== Escherichia coli yfcG, Disulfide-bond oxidoreductase YfcG ==

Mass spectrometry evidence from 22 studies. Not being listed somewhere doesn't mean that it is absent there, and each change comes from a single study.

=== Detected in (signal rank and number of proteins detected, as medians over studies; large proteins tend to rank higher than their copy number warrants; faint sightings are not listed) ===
• biofilm: rank 930 of 2400 (1 study)
• cultured cells (Escherichia coli with Escherichia phage hildybeyeler): rank 1000 of 2400 (1 study)
• cultured cells: rank 1200 of 2100 (20 studies, middle half 960 to 1400)

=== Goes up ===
• fur deletion vs wild type, anaerobic growth, in uropathogenic Escherichia coli CFT073 cells grown in MOPS glucose minimal medium: 1.6-fold (n=3)
• early stationary phase vs exponential phase, in Escherichia coli K-12 DH5α cells grown in M9LB medium: 1.3-fold (n=3)

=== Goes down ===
• sdsR deletion vs wild type, in Escherichia coli K-12 MG1655 cells grown in Gutnick minimal medium and nitrogen-starved for 24 h: 1.4-fold (n=3)
• hfq deletion vs wild type, in Escherichia coli K-12 MG1655 cells grown in Gutnick minimal medium and nitrogen-starved for 24 h: 5-fold (n=3)